FAM167A Protein FAM167A, Homo sapiens

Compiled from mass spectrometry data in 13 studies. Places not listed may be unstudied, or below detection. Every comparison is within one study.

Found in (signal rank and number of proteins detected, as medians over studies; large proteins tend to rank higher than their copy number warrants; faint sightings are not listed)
pancreatic islets; no. 3900 of 6900 (1 study)
pancreatic neuroendocrine neoplasm; no. 4700 of 7000 (1 study)
iPSC-derived neurons; no. 5200 of 7600 (2 studies, 4800 to 5700)

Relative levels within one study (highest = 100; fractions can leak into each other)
SK-N-AS cells 100

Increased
human hiPSC-derived Ngn2-induced neurons vs human hiPSCs | Ngn2-induced neurons (18 days) vs hiPSCs | 3.3-fold (n=2)
human iPSC-derived cells carrying doxycycline-inducible NGN2, cultured feeder-free | day 14 of neuronal induction vs undifferentiated iPSCs | quantified only in Day 14 neurons (n=3)
human NB1 neuroblastoma cells | ALKAL2 with lorlatinib vs ALKAL2 alone, 24 h | 1.4-fold (n=2)
human ReNcell neural stem cells differentiated into neurons | day 3 vs day 0 of neuronal induction, 2D culture | 2.2-fold (n=2)
human ReNcell neural stem cells differentiated into neurons | day 8 vs day 0 of neuronal induction, 2D culture | 3.3-fold (n=2)
human ReNcell neural stem cells differentiated into neurons | day 18 vs day 0 of neuronal induction, 2D culture | 2.2-fold (n=2)
human RPE1 cells arrested in G1 with palbociclib | palbociclib 6 days vs 2 days | 1.5-fold (n=3)

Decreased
human HT-1080 fibrosarcoma cells | elesclomol with CuCl2 vs vehicle (DMSO) | 1.3-fold (n=3)
human RPE1 cells arrested in G1 with palbociclib | palbociclib alone (enlarged) vs palbociclib plus Torin1 for 6 days | 1.4-fold (n=3)

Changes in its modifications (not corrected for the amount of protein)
S45 phosphorylation (Q96KS9): human ML-1 cells | 10% serum (10 min) vs untreated | 30-fold lower (n=4)
S45 phosphorylation (Q96KS9): human RPE1 epithelial cells | DYRK1B-SFB overexpression (doxycycline, 36 h) vs DYRK1B control line | 1.5-fold higher (n=2)